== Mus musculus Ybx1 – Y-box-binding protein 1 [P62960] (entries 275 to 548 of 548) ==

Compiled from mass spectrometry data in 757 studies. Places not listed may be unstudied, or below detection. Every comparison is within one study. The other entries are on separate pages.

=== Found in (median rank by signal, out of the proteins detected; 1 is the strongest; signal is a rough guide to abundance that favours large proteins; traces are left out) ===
Hoxb8-FL cells [#1100 of 2600 (1 study)]
aorta [#1300 of 3600 (5 studies, 380 to 2200)]
rectus femoris muscle [#1100 of 2700 (1 study)]
mixed forebrain culture [#1300 of 3300 (1 study)]
forebrain [#1900 of 7600 (1 study)]
subcutaneous adipose tissue [#1800 of 6200 (2 studies, 1300 to 2300)]
blood basophils [#1400 of 3700 (1 study)]
synovial fluid [#1100 of 2000 (1 study)]
dentate gyrus granule cell layer [#1500 of 3700 (1 study)]
lung fibroblasts [#2000 of 7100 (1 study)]
saliva [#1300 of 2700 (1 study)]
cardiomyocytes [#1900 of 5800 (2 studies, 1500 to 2200)]
quadriceps muscle [#1400 of 3100 (3 studies, 1200 to 1400)]
forepaw [#1500 of 3500 (1 study)]
suprachiasmatic nucleus [#980 of 1500 (1 study)]
jejunum [#2100 of 6700 (2 studies, 1100 to 3100)]
lacrimal gland [#990 of 1500 (1 study)]
caudate putamen [#1000 of 1500 (1 study)]
superior mesenteric artery [#1300 of 2400 (1 study)]
brainstem [#2000 of 5000 (2 studies, 590 to 3400)]
cerebrospinal fluid [#1300 of 2200 (1 study)]
peripheral nerve [#1600 of 2900 (1 study)]
full-grown oocytes [#1400 of 2200 (1 study)]
subcutaneous white adipose tissue [#2300 of 5900 (2 studies, 1500 to 3200)]
large intestine [#2700 of 7300 (1 study)]
spinal cord [#1800 of 3300 (3 studies, 640 to 3100)]
brain [#2500 of 5600 (23 studies, middle half 1300 to 3200)]
gastric epithelial cells [#2300 of 4400 (1 study)]
striatum [#2700 of 5700 (5 studies, 1300 to 5300)]
adipose tissue [#3100 of 6500 (1 study)]
gonadal adipose tissue [#3100 of 6400 (1 study)]
cortical astrocytes [#2400 of 3900 (2 studies, 510 to 4400)]
hippocampus [#3100 of 5800 (15 studies, middle half 2000 to 3600)]
cerebral cortex [#3300 of 5800 (10 studies, middle half 2600 to 3700)]
corpus callosum [#3200 of 5100 (2 studies, 2600 to 3800)]
MH22a cells [#3600 of 6300 (1 study)]
hypothalamus [#3800 of 6700 (2 studies, 3500 to 4100)]
NSC-34 cells [#3800 of 6300 (1 study)]
thalamus [#4800 of 8800 (1 study)]
N9 microglia [#4400 of 6300 (1 study)]

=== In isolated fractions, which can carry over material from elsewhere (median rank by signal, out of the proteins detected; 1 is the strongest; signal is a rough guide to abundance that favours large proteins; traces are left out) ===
frontal cortex, synaptosomes [#14 of 3000 (1 study)]
macrophages, ribosomes [#21 of 1400 (1 study)]
RAW264.7 osteoclast-like cells, extracellular vesicles [#35 of 610 (1 study)]
embryonic stem cells, mitotic chromosomes [#82 of 3100 (1 study)]
embryonic stem cells, acid-extracted histones [#64 of 1200 (1 study)]
neocortex, polysomes [#84 of 2000 (1 study)]
cytotoxic T cells, culture medium [#61 of 1000 (1 study)]
iKras PDAC cells, RNA-bound proteins (OOPS interface) [#110 of 2200 (1 study)]
C2C12 cells, nucleus [#180 of 5800 (1 study)]
GT1-7 cells, light organelle pellet [#140 of 3500 (1 study)]
Neuro-2a cells, insoluble fraction [#68 of 800 (1 study)]
pluripotent stem cells, chromatin [#180 of 5600 (1 study)]
mesothelial cells, cytosol [#180 of 4200 (1 study)]
embryonic fibroblasts, membranes [#160 of 3700 (1 study)]
cortical cultures, culture medium [#140 of 2500 (1 study)]
kidney, nuclear extract [#250 of 7200 (1 study)]
MC38 cells, culture medium [#130 of 1800 (1 study)]
cortical cultures, culture medium (Mus musculus with Human alphaherpesvirus 1) [#160 of 2600 (1 study)]
gonadal white adipocytes, culture medium [#270 of 6900 (1 study)]
C2C12 cells, cytoplasm [#280 of 6900 (1 study)]
dermal fibroblasts, extracellular matrix [#54 of 250 (1 study)]
liver, nuclear extract [#280 of 6500 (1 study)]
small intestinal epithelial cells, cytosol [#250 of 4900 (1 study)]
neocortex, 80S ribosomes [#180 of 2200 (1 study)]
9091 pancreatic cancer cells, culture medium [#210 of 2700 (1 study)]
bone marrow-derived dendritic cells, phagosomes [#190 of 2300 (1 study)]
stem cells, chromatin [#270 of 4300 (1 study)]
dental epithelium, nucleus [#190 of 2000 (1 study)]
MH-S cells, extracellular vesicles [#280 of 4300 (1 study)]
J774 macrophages, light membranes [#240 of 3100 (1 study)]
mesothelial cells, membranes [#350 of 6000 (1 study)]
forebrain, ribosome-enriched fraction [#90 of 400 (1 study)]
pancreas, soluble fraction [#300 of 4000 (1 study)]
RAW264.7 cells, extracellular vesicles [#140 of 930 (1 study)]
GT1-7 cells, mitochondria [#280 of 3400 (1 study)]
embryonic stem cells, cytosol [#280 of 3300 (1 study)]
TKE2 cells, extracellular vesicles [#170 of 1200 (1 study)]
testis, 80S ribosomes [#180 of 1300 (1 study)]
hepatocytes, culture medium [#180 of 1400 (1 study)]
bone marrow, membranes [#470 of 8500 (1 study)]
bone marrow, cytoplasm [#460 of 7300 (1 study)]
B16-F10 cells, protein aggregates [#210 of 1400 (1 study)]
bone marrow-derived macrophages, culture medium [#200 of 1200 (1 study)]
leptotene/zygotene spermatocytes, chromatin [#250 of 1700 (1 study)]
embryonic fibroblasts, chromatin gradient fraction 5 [#160 of 570 (1 study)]
B16-F10 cells, extracellular vesicles [#260 of 1500 (1 study)]
RAW264.7 cells, exosomes [#190 of 790 (1 study)]
C2C12 myotubes, culture medium [#240 of 1200 (1 study)]
SCLC cells, extracellular vesicles [#340 of 2300 (1 study)]
lung, nuclear extract [#610 of 7400 (1 study)]
fibroblasts, culture medium [#310 of 1900 (2 studies, 120 to 500)]
E0771 LM2 cells, plasma membrane [#420 of 3300 (1 study)]
brain, RNA-bound proteins (XRNAX) [#190 of 670 (1 study)]
small intestinal epithelial cells, membranes [#590 of 6400 (1 study)]
cancer-associated fibroblasts, culture medium [#430 of 3400 (1 study)]
cortical neuron soma, soma [#570 of 5800 (1 study)]
RAW264.7 cells, phagosomes [#400 of 2800 (1 study)]
embryonic stem cells, nucleus [#490 of 4200 (3 studies, 91 to 510)]
liver, cytoplasm [#650 of 6600 (1 study)]
hepatic stellate cells, cytosol [#460 of 3100 (1 study)]
liver, post-nuclear supernatant [#510 of 3800 (1 study)]
pachytene/diplotene/diakinesis spermatocytes, chromatin [#380 of 2000 (1 study)]
embryonic fibroblasts, cytoplasm [#380 of 2000 (1 study)]
primary myoblasts, cytoplasm [#550 of 3800 (1 study)]
8661 pancreatic cancer cells, culture medium [#470 of 2600 (1 study)]
B16-F1 cells, extracellular vesicles [#370 of 1500 (1 study)]
astrocytes, culture medium [#570 of 3400 (1 study)]
iKras PDAC cells, OOPS organic phase [#500 of 2600 (1 study)]
spleen, integral membranes [#460 of 2200 (1 study)]
brain microvessels, microvascular fragments [#960 of 9100 (1 study)]
embryonic fibroblasts, chromatin gradient fraction 2 [#440 of 1900 (1 study)]
liver, nucleus [#560 of 2800 (1 study)]
brown adipocytes, mitochondria [#630 of 3200 (1 study)]
liver, mitochondria [#610 of 2700 (1 study)]
liver, pericentric heterochromatin [#550 of 2100 (1 study)]
primary hepatocytes, insoluble fraction [#560 of 2200 (1 study)]
embryonic stem cells, nuclear extract [#700 of 3200 (2 studies, 360 to 1100)]
epiblast stem cells, chromatin [#790 of 4000 (1 study)]
embryonic stem cells, chromatin [#710 of 3200 (5 studies, 270 to 2200)]
embryonic fibroblasts, chromatin gradient fraction 4 [#550 of 1900 (1 study)]
hepatic stellate cells, membranes [#780 of 3900 (1 study)]
liver, membranes [#760 of 3500 (1 study)]
intestinal organoids, mitochondria [#690 of 2700 (1 study)]
retina photoreceptor segments, photoreceptor segments [#790 of 3000 (1 study)]
skeletal muscle, soluble fraction [#790 of 3100 (1 study)]
T-cell blasts, exosomes [#920 of 3500 (1 study)]
heart, membranes [#1100 of 4900 (1 study)]
early differentiated embryonic stem cells, chromatin [#1200 of 4200 (1 study)]
brain endothelial cells, extracellular vesicles [#1500 of 4900 (1 study)]

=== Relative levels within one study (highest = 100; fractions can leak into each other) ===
spleen 100, liver 42, kidney 38, skeletal muscle 33, down to telencephalon 25
kidney 100, liver 92, brain 25
thymus 100, spleen 51, lung 20, kidney 14
blastocyst 100, morula 94, MII oocytes 58, late 1-cell embryo 50, down to late 2-cell embryo 28
skeletal muscle 100, muscle-tendon junction 88, tendon 45
BV-2 cells 100, cultured microglia 91, microglia 48
cerebellum 100, hippocampus 30, cerebral cortex 21
kidney 100, liver 99, brain 23
small intestine 100, liver 95, heart 77, skeletal muscle 67, down to brain 24
paw skin 100, dorsal root ganglion 56, sciatic nerve 34, dorsal spinal cord 9
fractions of neural stem cells: cytosol 100, whole 56, nucleus 28
olfactory bulb 100, cerebellum 70, septum 56, frontal cortex 55, down to striatum 48
cone photoreceptors 100, rod photoreceptors 84, retina 21
fractions of 4T1 cells: 2800 g pellet 100, blebbisomes 81, large extracellular vesicles 81, small extracellular vesicles 70, down to motile vesicles 11

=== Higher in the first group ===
aorta arch of adult male Ldlr-/- mice | high-fat diet vs normal chow diet | 1.7-fold (n=5)
primary B cells from mouse lymph nodes | activated vs naive | 3.4-fold (n=3)
CD19+ B cells sorted from lymph nodes of adult C57BL/6 mice | LPS and IL-4 (24 h) vs naive | 3.5-fold (n=3)
B cells purified from lymph nodes of adult C57BL/6 mice | anti-CD40 (40 h) vs naive | 2.2-fold (n=3)
B cells purified from lymph nodes of adult C57BL/6 mice | anti-CD40 + IL-4 (40 h) vs naive | 2.2-fold (n=3)
B cells purified from lymph nodes of adult C57BL/6 mice | anti-IgM (40 h) vs naive | 3-fold (n=3)
B cells purified from lymph nodes of adult C57BL/6 mice | anti-IgM + anti-CD40 (40 h) vs naive | 3.4-fold (n=3); this study has 2 more such comparisons
blastocysts from C57BL/6J female x PWK/PhJ male mice, cultured in vitro from 8-cell embryos vs full-grown oocytes of C57BL/6J female mice | blastocyst vs full-grown oocyte | 8.8-fold (n=2)
membrane fraction of bone marrow cells from INR leukemic mice cultured ex vivo | methyl beta-cyclodextrin (24 h) vs vehicle | 2-fold (n=3)
membrane fraction of bone marrow cells from INR leukemic mice co-cultured with bone marrow endothelial cells | Compound 27 Elovl1 inhibitor (7 days) vs vehicle | 2.8-fold (n=3)
bone marrow-derived macrophages from C57BL/6 mice differentiated in culture with M-CSF | PGN4.9 nanoadjuvant vs no nanoadjuvant, in IL-4-polarised macrophages | 3.5-fold (n=3)
crude mitochondrial fraction from brown adipose tissue of adult mice | cold (6 °C) for 7 days vs thermoneutrality (30 °C) | quantified only in cold 7 d (n=3)
naive CD4 T cells sorted from lymph nodes of mice | 24 h anti-CD3/CD28 activation vs resting, wild type | 3.2-fold (n=3)
CD8+ T cells from wild-type mice | CD3/CD28 stimulation for 48 h vs not stimulated, Foxk1 knockout | 2.6-fold (n=4)
cochleae of male BALB/c mice vs cochleae of adult male BALB/c mice | neonatal vs normal-hearing adult | 6-fold (n=3)
corpus callosum of mice | lysolecithin lesion at 7 dpi vs no injection | 2.4-fold (n=4)
corpus callosum of mice | lysolecithin lesion at 14 dpi vs no injection | 2-fold (n=5)
mouse E14Tg2a embryonic stem cells | serum/LIF steady state vs 2iL ground state | 1.6-fold (n=3)
mouse embryonic stem cell-derived gastruloids | 48 h vs 0 h | 1.6-fold (n=3)
mouse embryonic stem cell-derived gastruloids | 72 h vs 0 h | 1.6-fold (n=3)
heart tissue of mice | heterozygous Chchd10 mutant knock-in vs wild type | 1.6-fold (n=4)
hearts of mice | AAV wild-type Rbm20 vs PBS, in wild-type mice | 1.6-fold (n=4)
hippocampus of adult male C57BL/6N mice | pilocarpine-induced status epilepticus vs mock treatment, both 24 h after, diazepam given to both | 1.3-fold (n=4)
intestinal epithelial cells isolated from the colon of mice | wild-type Citrobacter rodentium infection vs uninfected | 2.6-fold (n=2)
mitochondria isolated from liver of adult C3H/HeJ mice | DEN-induced tumor vs saline-treated liver | 1.6-fold (n=8)
mitochondria isolated from liver of adult C3H/HeJ mice | DEN-induced tumor vs nontumor tissue of DEN-treated mice | 1.8-fold (n=9)
liver of male C57BL/6 mice | NPLC0393 vs no NPLC0393, both with CCl4 | 1.5-fold (n=3)
liver of LAP-tTA/tetO-MYC mice | MYC-driven hepatocellular carcinoma (MYC on) vs normal liver (MYC off) | 3.6-fold (n=9)
mouse oocytes and preimplantation embryos | morula vs 8-cell embryo | 2.5-fold (n=3)
naive CD4+ T cells purified from spleens of mice | 24 h activation with anti-CD3/CD28 vs resting, young mice | 4.6-fold (n=3)
primary myoblasts isolated from mouse gastrocnemius muscle and expanded in culture | ERK inhibitor (24 h) vs DMSO | 1.5-fold (n=3)
sciatic nerve of 4-week-old male mice | spared nerve injury vs sham surgery, 14 days after | 1.7-fold (n=6)
sorted male germ cells from mouse testis | early pachytene vs zygotene spermatocytes | 1.7-fold (n=3)
flow-sorted splenic CD4+ T cells from Plasmodium chabaudi-infected mice at day 6 of infection | activated (CD11a-positive) vs control (CD11a-negative) CD4+ T cells, in wild-type mice | 2.1-fold (n=3)
flow-sorted splenic CD4+ T cells from Plasmodium chabaudi-infected mice at day 6 of infection | activated (CD11a-positive) vs control (CD11a-negative) CD4+ T cells, in P2rx7 knockout mice | 2.4-fold (n=3)
superior mesenteric artery of 14-week-old mice | smooth muscle-specific LRP1 knockout vs wild type | 1.7-fold (n=4)
tears of adult female mice | corneal abrasion (18 h) vs basal, in Pax6+/+ mice | 2.1-fold (n=5)

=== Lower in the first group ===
secreted proteins in concentrated culture supernatant of mouse 9091 pancreatic cancer cells | trametinib plus nintedanib (3 days) vs untreated | 1.8-fold (n=3)
secreted proteins in concentrated culture supernatant of mouse 9091 pancreatic cancer cells | trametinib plus nintedanib (7 days) vs untreated | 2.2-fold (n=3)
splenic follicular B cells from mice, sorted and activated in culture with anti-IgM and IL-4 for 24 h | Myc knockout vs control | 1.6-fold (n=3)
amniotic fluid of mouse fetuses | day 17 vs day 11 | 4.7-fold (n=3)
primary B cells from mouse lymph nodes | MYCi361 vs untreated, both activated | 1.6-fold (n=3)
mouse Ba/F3 pro-B cells expressing JAK2 V617F | Ybx1 shRNA knockdown vs non-targeting shRNA | 1.7-fold (n=4)
mouse Ba/F3 cells expressing FLT3-ITD with the insertion in the juxtamembrane domain | quizartinib (24 h) vs untreated | 1.7-fold (n=4)
tibial bone marrow of adult male C57BL/6JCrl mice | adenine-induced chronic kidney disease vs control diet, both vehicle-treated | 1.8-fold (n=5)
brain of C57BL/6J mice | 4 weeks vs 1 week of age | 8.5-fold (n=9)
cerebellar synaptosomes of postnatal day 14 mice | Cstb knockout vs wild type | 2.1-fold (n=5)
EpCAM+ colonic epithelial cells sorted from distal colon of C57BL/6 mice | wild-type C. rodentium-attached cells (6 dpi) vs uninfected | 1.5-fold (n=3)
EpCAM+ colonic epithelial cells sorted from distal colon of C57BL/6 mice | CRM12 C. rodentium-attached cells (6 dpi) vs uninfected | 1.8-fold (n=3)
EpCAM+ colonic epithelial cells sorted from distal colon of C57BL/6 mice | C. rodentium-attached vs non-attached cells, wild-type infection at 6 dpi | 1.5-fold (n=3)
EpCAM+ colonic epithelial cells sorted from distal colon of C57BL/6 mice | C. rodentium-attached vs non-attached cells, CRM12 infection at 6 dpi | 2.3-fold (n=3)
cultured mouse cells with mutant ZNG1 vs cultured mouse cells with wild-type ZNG1 | ZNG1 mutant vs wild type, both with Beng50 | 2-fold (n=4)
cultured dorsal root ganglion explants of adult wild-type mice | oxaliplatin (50 uM, 48 h) vs vehicle | 1.7-fold (n=4)
mouse embryonic fibroblasts and early iPSC colonies during reprogramming with Yamanaka factors | CYLD-deficient vs wild-type, day 4 of reprogramming | 2.2-fold (n=3)
mouse embryonic fibroblasts and early iPSC colonies during reprogramming with Yamanaka factors | day 3 vs day 0 of reprogramming, wild-type | 3-fold (n=3)
mouse embryonic fibroblasts and early iPSC colonies during reprogramming with Yamanaka factors | day 3 vs day 0 of reprogramming, CYLD-deficient | 1.8-fold (n=3)
cultured early preimplantation embryos of mice | untreated culture for 12 h vs 0 h | 2.4-fold (n=2)
mouse CCE embryonic stem cells | Lsd1 knockout vs wild type | 1.4-fold (n=4)
neutrophils differentiated from mouse Hoxb8 cells for 4 days vs mouse Hoxb8 cell-derived progenitors, before differentiation | day 4 neutrophils vs day 0 progenitors, control cells | 3.4-fold (n=3)
kidney of adult male C57Bl6 mice | 30% caloric restriction vs ad libitum feeding, both with vehicle | 1.5-fold (n=5)
mouse oocytes and preimplantation embryos | late 2-cell embryo vs late 1-cell embryo | 1.6-fold (n=3)
whole lenses of postnatal day 1 C57BL/6J mice vs whole lenses of embryonic day 15.5 C57BL/6J mice | postnatal day 1 vs embryonic day 15.5, wild type | 1.4-fold (n=3)
whole lenses of postnatal day 30 C57BL/6J mice vs whole lenses of postnatal day 1 C57BL/6J mice | postnatal day 30 vs postnatal day 1, wild type | 1.4-fold (n=3)
ultrapure mitochondria isolated from liver of adult male C57BL/6N mice on a chow diet | IMT vs vehicle, both on a chow diet | 1.9-fold (n=3)
mouse embryonic fibroblast (MEF) cells | osmotic stress (sucrose 450 mosm/L, 24 h) vs control medium, both mock transfected | 2-fold (n=5)
oocytes isolated from mouse ovaries | postnatal day 5 vs day 2 | 1.6-fold (n=6)
oocytes isolated from mouse ovaries | postnatal day 15 vs day 10 | 1.6-fold (n=6)
primary hepatocytes isolated from liver of adult male C57BL/6NTac mice and 2D-cultured vs liver of adult male C57BL/6NTac mice | 24 h 2D culture of primary hepatocytes vs whole liver | 2.7-fold (n=8)
microvesicles isolated from culture medium of mouse RAW 264.7 macrophages | Mycobacterium abscessus infection vs uninfected | 1.7-fold (n=3)
retinas of young adult C57BL/6J mice raised in the dark until P28 then in cyclic light | rd10 retinal degeneration vs wild type | 1.7-fold (n=6)
sciatic nerve of C57BL/6J mice | 14-week-old vs 4-week-old females | 1.6-fold (n=3)
back skin of adult mice | zileuton vs vehicle gel, both with imiquimod | 1.7-fold (n=6)

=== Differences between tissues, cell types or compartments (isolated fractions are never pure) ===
extracellular vesicles from mouse 4T1 breast cancer cells | MoVes vs small EVs | 5.4-fold lower (n=3)
extracellular vesicles from mouse 4T1 breast cancer cells | MoVes vs large EVs | 8-fold lower (n=3)
Mus musculus | brain capillary fraction vs whole brain lysate | 2.9-fold lower (n=4)
Mus musculus | isolated brain endothelial cells vs full brain tissue | 12-fold higher (n=4)
Mus musculus | GFP-positive interneurons vs GFP-negative cells, both sham | 1.5-fold higher (n=6)
Mus musculus | dentate gyrus granule cells vs CA pyramidal cells | 3.7-fold higher (n=2)
Mus musculus | distal vs proximal colon epithelium | 1.7-fold lower (n=4)
Mus musculus | dorsal spinal cord vs dorsal root ganglia | 6.2-fold lower (n=6)
Mus musculus | kidney vs brain | 3.9-fold higher (n=2)
Mus musculus | kidney vs brain | 4.2-fold higher (n=2)
Mus musculus | liver vs brain | 3.6-fold higher (n=2)
Mus musculus | liver vs brain | 4.2-fold higher (n=2)
Mus musculus nuclear extract | lung vs liver, ZT7 | 2.3-fold lower (n=3)
Mus musculus | mesangial cells vs endothelial cells | 1.7-fold lower (n=5)
mouse neural stem cells | nucleus vs whole cell input | 2-fold lower (n=4)
mouse neural stem cells | nucleus vs cytosol | 3.6-fold lower (n=4)
Mus musculus | sorted mast cells vs total peritoneal exudate cells | 2.4-fold lower (n=6)
Mus musculus | pDC vs cDC2 | 1.6-fold higher (n=4)
Mus musculus | podocytes vs endothelial cells | 1.9-fold lower (n=5)
Mus musculus | preCFU-E vs preMegE, both wild type | 1.7-fold higher (n=3)
Mus musculus T-cell blasts | TIS vs parental cell lysate | 6.2-fold lower (n=3)
Mus musculus T-cell blasts | TIS vs parental cell lysate | 4.7-fold lower (n=3)
Mus musculus T-cell blasts | exosomes vs parental cell lysate | 1.6-fold lower (n=3)
soleus muscle of mice, dissected into parts | tendon vs central muscle | 2.1-fold lower (n=4)
soleus muscle of mice, dissected into parts | tendon vs muscle-tendon junction | 2.1-fold lower (n=4)
Mus musculus | thymus vs spleen | 1.7-fold higher (n=3)

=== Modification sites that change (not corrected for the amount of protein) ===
S100 phosphorylation (P62960): mouse 3T3-L1 adipocytes differentiated in culture | insulin (100 nM, 10 min) vs no insulin, in control cells | 6.2-fold higher (n=6)
S100 phosphorylation (P62960): mouse 3T3-L1 adipocytes differentiated in culture | insulin (100 nM, 10 min) vs no insulin, in dexamethasone-treated cells | quantified only in dex insulin (n=4)
S100 phosphorylation (P62960): mouse 3T3-L1 adipocytes differentiated in culture | chronic insulin vs untreated, both insulin-stimulated | 3.7-fold lower (n=4)
S100 phosphorylation (P62960): mouse Ba/F3 pro-B cells expressing JAK2 V617F | Ybx1 shRNA knockdown vs non-targeting shRNA | 1.5-fold lower (n=4)
S100 phosphorylation (P62960): mouse embryonic stem cells (E14TG2a) differentiated towards epiblast-like cells | 5 min of epiblast-like cell induction vs untreated | 8.8-fold higher (n=4)
S100 phosphorylation (P62960): mouse embryonic stem cells (E14TG2a) differentiated towards epiblast-like cells | 30 min of epiblast-like cell induction vs untreated | 17-fold higher (n=4)
S100 phosphorylation (P62960): mouse embryonic stem cells (E14TG2a) differentiated towards epiblast-like cells | 1 h of epiblast-like cell induction vs untreated | 14-fold higher (n=4)
S100 phosphorylation (P62960): mouse embryonic stem cells (E14TG2a) differentiated towards epiblast-like cells | 72 h of epiblast-like cell induction vs untreated | 3.1-fold higher (n=4)
S100 phosphorylation (P62960): mouse NIH3T3 cell clones stably expressing human Erk1 | BVD-523 vs no inhibitor, Erk1 R84S, day 3 | 3-fold lower (n=3)
S163 phosphorylation (P62960): mouse 3T3-L1 adipocytes differentiated in culture | dexamethasone vs untreated, both insulin-stimulated | 1.8-fold higher (n=4)
S163 phosphorylation (P62960): mouse Ba/F3 pro-B cells expressing JAK2 | EPO vs untreated, wild-type JAK2 | 1.9-fold lower (n=4)
S163 phosphorylation (P62960): mouse Ba/F3 pro-B cells expressing JAK2 V617F | Ybx1 shRNA knockdown vs non-targeting shRNA | 1.7-fold lower (n=4)
S163 phosphorylation (P62960): hippocampus of adult male C57BL/6N mice | pilocarpine-induced status epilepticus vs mock treatment, both 24 h after, diazepam given to both | 1.8-fold higher (n=4)
S165 phosphorylation (P62960): Erk1-knockout, Erk2-null mouse embryonic stem cells expressing analogue-sensitive Erk2 Q103A and inducible cRAF-ErT2 | 4OHT induction of cRAF-ErT2 (2 h) vs non-induced, both with DMSO | 1.5-fold lower (n=3)
S172 phosphorylation (P62960): mouse Ba/F3 pro-B cells expressing JAK2 | EPO vs untreated, wild-type JAK2 | 1.5-fold lower (n=4)
S172 phosphorylation (P62960): mouse Ba/F3 pro-B cells expressing JAK2 V617F | Ybx1 shRNA knockdown vs non-targeting shRNA | 1.6-fold lower (n=4)
S172 phosphorylation (P62960): hippocampus of adult male C57BL/6N mice | pilocarpine-induced status epilepticus vs mock treatment, both 24 h after, diazepam given to both | 1.6-fold higher (n=4)
S174 phosphorylation (P62960): mouse Ba/F3 pro-B cells expressing JAK2 V617F | Ybx1 shRNA knockdown vs non-targeting shRNA | 1.6-fold lower (n=4)
S174 phosphorylation (P62960): Erk1-knockout, Erk2-null mouse embryonic stem cells expressing analogue-sensitive Erk2 Q103A and inducible cRAF-ErT2 | 4OHT induction of cRAF-ErT2 (2 h) vs non-induced, both with DMSO | 1.9-fold lower (n=3)
S174 phosphorylation (P62960): hippocampus of adult male C57BL/6N mice | pilocarpine-induced status epilepticus vs mock treatment, both 24 h after, diazepam given to both | 1.6-fold higher (n=4)
S2 phosphorylation (P62960): mouse Ba/F3 pro-B cells expressing JAK2 | JAK2 V617F vs wild-type JAK2, both untreated | 2-fold higher (n=4)
S2 phosphorylation (P62960): mouse Ba/F3 pro-B cells expressing JAK2 | ruxolitinib and EPO vs EPO alone, wild-type JAK2 | 2.6-fold higher (n=4)
S2 phosphorylation (P62960): mouse Ba/F3 pro-B cells expressing JAK2 V617F | Ybx1 shRNA knockdown vs non-targeting shRNA | 2.4-fold lower (n=4)
S2 and/or S3 phosphorylation (P62960): mouse embryonic stem cells (E14TG2a) differentiated towards epiblast-like cells | 72 h of epiblast-like cell induction vs untreated | 3.3-fold lower (n=4)
S207 phosphorylation (P62960): 3T3-L1 adipocytes differentiated in culture from fibroblasts | insulin stimulation vs no insulin, both untreated | quantified only in control insulin (n=4)
S207 phosphorylation (P62960): mouse Ba/F3 pro-B cells expressing JAK2 | ruxolitinib and EPO vs EPO alone, wild-type JAK2 | quantified only in WT EPO (n=4)
S207 phosphorylation (P62960): ULK1/ULK2 double knockout mouse embryonic fibroblasts | HBSS starvation (1 h) vs fed DMEM, in ULK1-re-expressing cells | 2.1-fold lower (n=5)
S3 phosphorylation (P62960): mouse Ba/F3 pro-B cells expressing JAK2 V617F | Ybx1 shRNA knockdown vs non-targeting shRNA | 2.7-fold lower (n=4)
S30 phosphorylation (P62960): mouse 3T3-L1 adipocytes differentiated in culture | TNF vs untreated, both insulin-stimulated | 2.8-fold higher (n=4)
S30 phosphorylation (P62960): mouse Ba/F3 pro-B cells expressing JAK2 V617F | Ybx1 shRNA knockdown vs non-targeting shRNA | 3.7-fold lower (n=4)
S312 phosphorylation (P62960): mouse Ba/F3 pro-B cells expressing JAK2 V617F | Ybx1 shRNA knockdown vs non-targeting shRNA | 1.5-fold lower (n=4)
T28 phosphorylation (P62960): mouse Ba/F3 pro-B cells expressing JAK2 V617F | Ybx1 shRNA knockdown vs non-targeting shRNA | quantified only in shNT control (n=4)
Y206 phosphorylation (P62960): mouse 3T3-L1 adipocytes differentiated in culture | dexamethasone vs untreated, both unstimulated | 1.7-fold higher (n=4)